CIRBP Cold-inducible RNA-binding protein, Homo sapiens (entries 1 to 269 of 1077)

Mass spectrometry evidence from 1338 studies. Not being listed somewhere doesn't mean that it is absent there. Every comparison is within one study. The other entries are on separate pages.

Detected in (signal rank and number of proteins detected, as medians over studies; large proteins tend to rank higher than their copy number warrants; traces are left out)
• cortical plate: #100 of 2600 (1 study)
• Merkel cell carcinoma xenograft tumor (Homo sapiens with Mus musculus): #230 of 11000 (1 study)
• neurons: #180 of 5800 (1 study)
• iPSC-derived dopaminergic neurons: #230 of 8800 (1 study)
• medulloblastoma tumor: #230 of 8300 (1 study)
• kidney organoids: #180 of 3800 (2 studies, 120 to 250)
• LGG275 astrocytoma cells: #220 of 5300 (1 study)
• double-positive cells: #230 of 5800 (1 study)
• mammary xenograft tumor (Homo sapiens with Mus musculus): #340 of 8100 (1 study)
• melanoma tumor: #210 of 2700 (1 study)
• medulloblastoma: #360 of 7700 (2 studies, 220 to 500)
• retinal pigment epithelium: #350 of 7100 (1 study)
• pheochromocytoma cells: #270 of 3600 (1 study)
• chorionic villus: #120 of 680 (1 study)
• induced neurons: #360 of 5900 (5 studies, 250 to 1900)
• MD55A3 cells: #410 of 7700 (1 study)
• OPM-2 cells: #430 of 8100 (1 study)
• pluripotent stem cell-derived neurons: #310 of 4100 (1 study)
• HMC3 cells: #470 of 8100 (2 studies, 280 to 650)
• B-ALL cells: #230 of 1800 (1 study)
• NT2 cells: #440 of 6100 (2 studies, 230 to 640)
• pancreatic neuroendocrine neoplasm: #470 of 7000 (1 study)
• lung airway cells: #220 of 1500 (1 study)
• cardiac organoids: #420 of 5200 (2 studies, 260 to 580)
• neural stem cells: #540 of 8400 (2 studies, 320 to 770)
• iPSC-derived astrocytes (Homo sapiens with JC polyomavirus): #520 of 7600 (1 study)
• skin tumor: #350 of 3500 (2 studies, 160 to 550)
• mobilized peripheral blood CD34+ cells: #540 of 8300 (1 study)
• cartilage chondrocytes: #340 of 3100 (1 study)
• pancreatic islets: #390 of 4100 (4 studies, 24 to 3000)
• LPS141 cells: #500 of 6600 (1 study)
• neural progenitor cells: #390 of 4000 (6 studies, 210 to 490)
• patient-derived glioblastoma cells: #410 of 4100 (1 study)
• iPSC-derived endothelial cells: #530 of 6700 (1 study)
• iPSC-derived cardiomyocytes: #450 of 4600 (8 studies, middle half 420 to 520)
• dentate gyrus: #470 of 4900 (1 study)
• NCI-H660 cells: #660 of 9500 (1 study)
• EBC-1 cells: #480 of 5000 (2 studies, 240 to 720)
• Huh7 xenograft tumor (Homo sapiens with Mus musculus): #450 of 4400 (1 study)
• cortical neurons: #320 of 2200 (1 study)
• SK-MEL-239 cells: #470 of 4700 (1 study)
• articular chondrocytes: #600 of 7200 (1 study)
• iPSC-derived cardioids: #480 of 4600 (1 study)
• IMR-32 cells: #400 of 3200 (1 study)
• colon cancer cells: #560 of 6100 (1 study)
• metastatic pancreatic ductal adenocarcinoma tumor: #600 of 7000 (1 study)
• BeWo b30 cells: #460 of 4000 (1 study)
• leukemic stem/progenitor cells: #660 of 7800 (1 study)
• iPSC-derived midbrain progenitor cells: #610 of 6700 (1 study)
• SK-MEL-147 cells: #670 of 8000 (1 study)
• outer foreskin: #190 of 600 (1 study)
• 1411H cells: #350 of 2100 (1 study)
• differentiated SH-SY5Y cells: #280 of 1300 (1 study)
• telencephalic organoids: #590 of 5900 (1 study)
• TIG-3 cells: #640 of 6700 (1 study)
• inner foreskin: #190 of 580 (1 study)
• LNCaP AI cells: #660 of 6700 (1 study)
• teratoma: #470 of 3400 (1 study)
• AMO-1 cells: #510 of 3900 (2 studies, 350 to 670)
• CD34+ hematopoietic stem/progenitor cells: #690 of 7000 (1 study)
• neural retina: #240 of 810 (1 study)
• prostate tumor xenograft: #320 of 1500 (1 study)
• LP-1 cells: #760 of 8100 (1 study)
• high-grade glioma: #500 of 3500 (2 studies, 170 to 830)
• testis: #530 of 3900 (2 studies, 460 to 600)
• tonsil: #600 of 5000 (1 study)
• BE(2)-C cells: #630 of 5400 (2 studies, 480 to 790)
• frontal lobe: #470 of 3000 (1 study)
• midbrain organoids: #580 of 4400 (2 studies, 460 to 700)
• HUVEC: #720 of 6500 (5 studies, 590 to 2000)
• WaGa cells (Homo sapiens with Merkel cell polyomavirus): #580 of 4200 (1 study)
• iPSC-derived cortical neurons: #660 of 5500 (2 studies, 220 to 1100)
• glioma stem cells: #760 of 7000 (3 studies, 200 to 820)
• Flp-In 293 cells: #790 of 7700 (1 study)
• KG-1a cells: #700 of 6000 (1 study)
• pancreatic tumor: #840 of 8200 (2 studies, 640 to 1000)
• stem cell-derived cardiomyocyte aggregates: #580 of 4000 (1 study)
• iPSC-derived neuronal cells: #810 of 7600 (1 study)
• iPSC-derived podocytes: #550 of 3400 (1 study)
• SK-N-BE(2) cells: #760 of 6600 (2 studies, 600 to 920)
• nasal epithelium ALI culture: #620 of 4300 (1 study)
• SK-N-BE(2) cells (Homo sapiens with Human alphaherpesvirus 3): #710 of 5600 (1 study)
• differentiated neurons: #540 of 3200 (1 study)
• KM12C cells: #790 of 6800 (1 study)
• skin-derived mast cells: #620 of 4100 (1 study)
• JeKo-1 cells: #720 of 5500 (1 study)
• IGROV1 cells: #700 of 5200 (1 study)
• TT cells: #880 of 8100 (1 study)
• type 1 skeletal muscle fibers: #430 of 1900 (1 study)
• prostate cancer organoids: #830 of 7100 (1 study)
• ventricular zone: #500 of 2600 (1 study)
• SW620 cells: #800 of 6500 (5 studies, 640 to 1300)
• cerebral organoids: #750 of 5700 (8 studies, middle half 510 to 950)
• subplate: #290 of 830 (1 study)
• SH-SY5Y cells: #840 of 7100 (16 studies, middle half 490 to 990)
• LNCaP cells: #700 of 5000 (8 studies, middle half 520 to 940)
• iPSC-derived neurons: #820 of 6800 (6 studies, 200 to 1200)
• HEK293 Flp-In cells: #930 of 8400 (1 study)
• cardiac endothelial cells: #930 of 8400 (1 study)
• anterior lens capsule: #760 of 5500 (1 study)
• OMM2.5 cells: #600 of 3400 (1 study)
• air-liquid interface bronchial epithelial cultures (Homo sapiens with Rhinovirus C): #450 of 1900 (1 study)
• nasal epithelium ALI culture (Homo sapiens with Severe acute respiratory syndrome coronavirus 2): #680 of 4300 (1 study)
• RPMI-8226 cells: #730 of 4900 (3 studies, 210 to 860)
• cytotrophoblast progenitor cells: #570 of 2900 (1 study)
• pancreatic duct-like organoids: #750 of 5200 (2 studies, 630 to 880)
• pluripotent stem cells: #790 of 5600 (1 study)
• exocrine pancreas: #800 of 5800 (2 studies, 720 to 880)
• kidney endothelial cells: #970 of 8500 (1 study)
• EGI-1 cells: #800 of 5800 (1 study)
• B cells: #570 of 2900 (3 studies, 100 to 660)
• diffuse intrinsic pontine glioma cells: #540 of 2600 (1 study)
• bone marrow: #660 of 3800 (2 studies, 620 to 700)
• prostate: #540 of 2500 (3 studies, 430 to 1400)
• retina: #690 of 4100 (2 studies, 670 to 700)
• transplanted colon organoids: #740 of 4700 (1 study)
• iPSC-derived astrocytes: #890 of 6800 (4 studies, 740 to 1800)
• thymus: #600 of 3100 (1 study)
• dermal interstitial fluid: #390 of 1300 (1 study)
• T-REx-293 cells: #930 of 7100 (2 studies, 800 to 1100)
• liver endothelial cells: #1000 of 8400 (1 study)
• thyroid gland: #720 of 4100 (2 studies, 600 to 830)
• mammary epithelial and breast cancer cell lines: #740 of 4300 (1 study)
• medial ganglionic eminence: #310 of 760 (1 study)
• PeTa cells: #680 of 3700 (1 study)
• epidermis of skin equivalent: #690 of 3700 (1 study)
• brain endothelial cells: #1100 of 8500 (1 study)
• adipose-derived stem cells: #640 of 3100 (1 study)
• ovary: #690 of 3600 (2 studies, 510 to 870)
• rectal cancer: #730 of 4000 (1 study)
• lung endothelial cells: #1100 of 8500 (1 study)
• skeletal muscle organoids: #350 of 920 (1 study)
• glioblastoma tumor: #650 of 3100 (1 study)
• gingiva: #440 of 1400 (1 study)
• brain organoids (Homo sapiens with Oropouche virus): #840 of 5200 (1 study)
• T47D cells: #760 of 4300 (8 studies, middle half 560 to 1200)
• BT-474 cells: #900 of 5800 (4 studies, 620 to 2500)
• lateral ganglionic eminence: #330 of 770 (1 study)
• K562 cells: #910 of 6000 (22 studies, middle half 730 to 1300)
• MM.1S cells: #860 of 5400 (7 studies, 440 to 3500)
• DAOY cells: #910 of 5900 (2 studies, 880 to 930)
• mitral valve: #640 of 3000 (1 study)
• SK-BR-3 cells: #800 of 4500 (2 studies, 580 to 1000)
• stem cell-derived cerebral organoids: #900 of 5600 (1 study)
• tumor interstitial fluid: #450 of 1400 (2 studies, 200 to 690)
• SW48 cells: #700 of 3400 (1 study)
• dorsal subventricular zone: #340 of 770 (1 study)
• blood outgrowth endothelial cells: #1100 of 8300 (1 study)
• iPSC-derived neural cells: #1100 of 8300 (1 study)
• COR-L24 cells: #1100 of 8500 (1 study)
• endothelial colony forming cells: #1100 of 8300 (1 study)
• T-ALL cells: #850 of 4800 (2 studies, 620 to 1100)
• NCI-H292 cells: #950 of 6000 (1 study)
• lymph node: #550 of 2000 (1 study)
• bone marrow mesenchymal progenitor cells: #730 of 3500 (1 study)
• MKL-1 cells (Homo sapiens with Merkel cell polyomavirus): #780 of 3900 (1 study)
• MAST109 cells: #1200 of 8700 (1 study)
• type 2 skeletal muscle fibers: #540 of 1900 (1 study)
• stem cell-derived islets: #850 of 4700 (1 study)
• skin: #680 of 2900 (12 studies, middle half 420 to 920)
• jejunal enteroids: #1000 of 6700 (1 study)
• cholangiocytes: #1100 of 7500 (1 study)
• spleen: #720 of 3200 (1 study)
• VCaP cells: #1000 of 6300 (2 studies, 900 to 1100)
• RCC4 cells: #1000 of 6300 (1 study)
• SeAx cells: #750 of 3500 (1 study)
• HEL cells: #950 of 5500 (1 study)
• Ramos cells: #860 of 4500 (5 studies, 450 to 2400)
• MEL202 R625G-DEG cells: #1100 of 7900 (1 study)
• striatum: #370 of 840 (1 study)
• AC16 cells: #1000 of 6500 (2 studies, 950 to 1100)
• soleus muscle: #880 of 4700 (2 studies, 820 to 940)
• neuroblastoma cells: #800 of 3800 (1 study)
• Mast97 cells: #1200 of 8700 (1 study)
• cerebellar white matter: #390 of 890 (1 study)
• H9 embryonic stem cells: #880 of 4600 (1 study)
• amniotic fluid cells: #680 of 2700 (1 study)
• NALM-6 cells: #1200 of 8100 (1 study)
• MV4-11 cells: #1000 of 6300 (6 studies, 420 to 1700)
• breast tumor: #750 of 3200 (9 studies, middle half 710 to 1300)
• HMEC-1 cells: #760 of 3300 (1 study)
• ME-1 cells: #1000 of 5800 (1 study)
• SK-N-SH cells: #760 of 3300 (1 study)
• trigeminal ganglion: #640 of 2300 (1 study)
• LM2 cells: #1100 of 7400 (1 study)
• NB1 cells: #1200 of 8300 (2 studies, 790 to 1700)
• A2780 cells: #1000 of 6100 (4 studies, 580 to 2000)
• cancer-associated fibroblasts: #1100 of 6700 (2 studies)
• pancreatic stroma: #980 of 5300 (1 study)
• glioblastoma cells: #810 of 3600 (7 studies, 270 to 1500)
• skeletal muscle fibers: #660 of 2400 (5 studies, 320 to 980)
• Ishikawa cells: #990 of 5400 (2 studies, 570 to 1400)
• ChiPS4 cells: #840 of 3900 (1 study)
• low-grade serous ovarian carcinoma cell lines: #1000 of 5500 (1 study)
• SK-N-SH cells (Homo sapiens with West Nile virus): #760 of 3200 (1 study)
• ES-2 cells: #940 of 4800 (1 study)
• OCI-AML3 cells: #960 of 5100 (2 studies, 680 to 1200)
• chronic lymphocytic leukemia cells: #840 of 3800 (3 studies, 430 to 870)
• OVCAR-3 cells: #1200 of 7300 (3 studies, 990 to 1900)
• SK-N-SH cells (Homo sapiens with Japanese encephalitis virus): #770 of 3200 (1 study)
• neuroepithelial stem cells: #770 of 3200 (1 study)
• tumor: #1100 of 6200 (1 study)
• liver metastasis: #1100 of 7000 (1 study)
• brain: #980 of 5100 (3 studies, 410 to 1200)
• thyroid: #600 of 1900 (2 studies, 340 to 870)
• neural stem cell spheroids: #710 of 2600 (1 study)
• HFF-1 cells: #950 of 4700 (4 studies, 730 to 1600)
• 22Rv1 cells: #970 of 4900 (7 studies, 340 to 1500)
• SD-1 cells: #1100 of 5700 (1 study)
• imBMEP-A cells: #830 of 3500 (1 study)
• cultured cancer cells: #1300 of 8300 (1 study)
• jejunal mucosa: #1100 of 6400 (1 study)
• placenta: #560 of 1600 (3 studies, 360 to 590)
• RPTEC/TERT1 cells: #890 of 4000 (1 study)
• peripheral blood AML blasts: #1000 of 5500 (1 study)
• LX-2 cells: #1200 of 7300 (2 studies, 1100 to 1300)
• DU145 cells: #1100 of 6200 (2 studies, 820 to 1400)
• MOLM-13 cells: #1100 of 5800 (3 studies, 65 to 1900)
• hematopoietic stem cells: #840 of 3500 (1 study)
• 451Lu cells: #900 of 4000 (1 study)
• mesenchymal stem cells: #990 of 4800 (4 studies, 540 to 1700)
• RD cells: #1300 of 7700 (2 studies, 910 to 1600)
• HSMM-C3 cells: #920 of 4100 (1 study)
• iPSC-derived cardiac cells: #1200 of 6800 (1 study)
• pericytes (Homo sapiens with Severe acute respiratory syndrome coronavirus 2): #1200 of 6500 (1 study)
• SK-N-BE(2)-C cells: #990 of 4700 (1 study)
• MelJuSo cells: #1000 of 5000 (2 studies, 520 to 1500)
• SaOS-2 cells: #1200 of 7000 (1 study)
• hESC-derived organoids: #1200 of 7200 (1 study)
• embryoid bodies: #1200 of 7200 (1 study)
• SW480 cells: #1200 of 6900 (7 studies, 780 to 1700)
• RS4;11 cells: #1100 of 5800 (1 study)
• induced pluripotent stem cells: #1200 of 7000 (20 studies, middle half 900 to 1700)
• NCI-H929 cells: #1400 of 8500 (1 study)
• DLD-1 cells: #950 of 4200 (8 studies, middle half 700 to 1300)
• honeycomb cyst airway: #880 of 3500 (1 study)
• breast: #920 of 3900 (4 studies, 390 to 1400)
• prostate cancer cells: #1000 of 4500 (4 studies, 610 to 3000)
• peripheral blood mononuclear cells: #1100 of 5900 (5 studies, 780 to 2200)
• HT-29 cells: #1400 of 8300 (4 studies, 900 to 2400)
• cortical organoids: #1000 of 4800 (5 studies, 260 to 1400)
• ABC-1 cells: #860 of 3300 (1 study)
• iPSC-derived midbrain dopaminergic neurons: #1200 of 6800 (2 studies, 190 to 2300)
• HEK293T cells: #1100 of 5300 (45 studies, middle half 830 to 1800)
• fibroblasts: #1100 of 5700 (6 studies, 870 to 3600)
• bronchial epithelial cells: #910 of 3700 (1 study)
• fibroblasts (Homo sapiens with human cytomegalovirus): #1200 of 6600 (1 study)
• glioblastoma stem cells: #810 of 2900 (2 studies, 750 to 880)
• H441 cells: #1300 of 7600 (3 studies, 1200 to 2100)
• HEK293 cells: #1200 of 5900 (48 studies, middle half 820 to 1500)
• PNT1A cells: #1100 of 5300 (1 study)
• WM239A cells: #1300 of 7200 (1 study)
• H4 cells: #1100 of 5100 (1 study)
• kidney tubules: #1100 of 5000 (1 study)
• ovarian tumor: #1300 of 7300 (3 studies, 1200 to 2100)
• HFFF2 cells: #1200 of 6700 (1 study)
• RH36 cells: #990 of 4300 (1 study)
• SK-MEL-2 cells: #1200 of 6600 (1 study)
• Caco-2 cells: #1100 of 4900 (6 studies, 650 to 2100)
• urinary bladder: #1000 of 4600 (1 study)
• OCI-AML5 cells: #1200 of 5900 (1 study)
• MCF-7 cells: #990 of 4200 (34 studies, middle half 570 to 1200)
• intermediate monocytes: #980 of 4100 (1 study)
• CD4+ T cells: #1100 of 5200 (4 studies, 760 to 1900)
• MDA-MB-415 cells: #980 of 4000 (1 study)
• NCH82 cells: #780 of 2600 (1 study)
• HAP1 cells: #1300 of 7000 (12 studies, middle half 1100 to 1900)
• KG-1 cells: #1200 of 6000 (1 study)
• 1BR3-hTERT cells: #1300 of 7400 (1 study)